Title: DnaK protein, putative (PP_4849), Pseudomonas putida

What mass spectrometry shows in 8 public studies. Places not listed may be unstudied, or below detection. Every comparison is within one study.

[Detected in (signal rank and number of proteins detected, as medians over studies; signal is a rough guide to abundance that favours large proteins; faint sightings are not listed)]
cultured cells  #1100 of 2000 (5 studies, 890 to 2600)

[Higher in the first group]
engineered Pseudomonas putida KT2440 strain grown in M9 minimal medium; p-coumarate added to D-alanine and L-malate vs D-alanine and L-malate alone: 3-fold (n=3)
genome-reduced Pseudomonas putida KT2440 SEM1.4 cells grown on acetate minimal medium; acetate-evolved clone vs parental strain, both grown in 100 mM acetate: 8.3-fold (n=4)
genome-reduced Pseudomonas putida KT2440 SEM1.4 cells grown on acetate minimal medium; gacA E197K and fabB L77P double mutant vs parental strain, both grown in 100 mM acetate: 7-fold (n=4)

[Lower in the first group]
Pseudomonas putida KT2440 strain HGL0640 cultured in M9 glucose medium; isoprenol vs no isoprenol: 1.9-fold (n=3)
Pseudomonas putida KT2440 wild-type strain cultures; acetate vs glucose as carbon source: 4.2-fold (n=3)
cells of engineered Pseudomonas putida KT2440 strains; evolved strain LSM1 vs parental strain JE3692, both in high sugar mixture medium: 2.6-fold (n=4)
Pseudomonas putida KT2440 engineered strain 2595; 48 h vs 8 h in deepwell plates: 1.7-fold (n=3)
Pseudomonas putida KT2440 engineered strain 2595; 24 h vs 8 h in tubes: 2.3-fold (n=3)
Pseudomonas putida KT2440 engineered strain 2595; 48 h vs 8 h in tubes: 2.6-fold (n=3)
Pseudomonas putida KT2440 cells in early exponential growth; 30 mM NaF vs no NaF in PP_3125 deletion: 2.6-fold (n=3)
Pseudomonas putida KT2440 cells in early exponential growth; 0.2 mM NaF vs no NaF in crcB deletion: 2.8-fold (n=3)

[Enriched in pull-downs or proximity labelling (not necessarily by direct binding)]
Pseudomonas putida KT2440 cells labeled in situ and enriched on streptavidin; PQQ2 probe vs native PQQ: 2.8-fold (n=4)
Pseudomonas putida KT2440 cells labeled in situ and enriched on streptavidin; PQQ8 probe vs native PQQ: 4.2-fold (n=4)
Pseudomonas putida KT2440 cells labeled in situ and enriched on streptavidin; PQQ4 probe vs native PQQ: 2.1-fold (n=4)